== NADPH-dependent 1-acyldihydroxyacetone phosphate reductase (ayr1) in Schizosaccharomyces pombe ==

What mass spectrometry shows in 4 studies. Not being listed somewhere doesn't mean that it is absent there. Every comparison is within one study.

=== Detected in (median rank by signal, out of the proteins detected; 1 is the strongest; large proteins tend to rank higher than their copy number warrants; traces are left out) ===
- cultured cells | #1800 of 3600 (1 study)

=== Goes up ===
- thiamine (4 h, slp1 repression) vs 0 h, in fission yeast p41-nmt1:slp1 cells grown in EMM: 1.8x (n=4)
- thiamine (5 h, slp1 repression) vs 0 h, in fission yeast p41-nmt1:slp1 cells grown in EMM: 1.9x (n=4)
- thiamine (6 h, slp1 repression) vs 0 h, in fission yeast p41-nmt1:slp1 cells grown in EMM: 1.8x (n=4)
- phosphate-free medium for 4 h vs before starvation, in Schizosaccharomyces pombe whole-cell lysates: 1.6x
- phosphate-free medium for 8 h vs before starvation, in Schizosaccharomyces pombe whole-cell lysates: 2.6x
- phosphate-free medium for 12 h vs before starvation, in Schizosaccharomyces pombe whole-cell lysates: 3.2x
- phosphate-free medium for 24 h vs before starvation, in Schizosaccharomyces pombe whole-cell lysates: 4.7x
- phosphate starvation for 12 h vs phosphate-replete medium, in culture medium of Schizosaccharomyces pombe cells grown in defined synthetic medium for 12 h: 1.8x (n=3)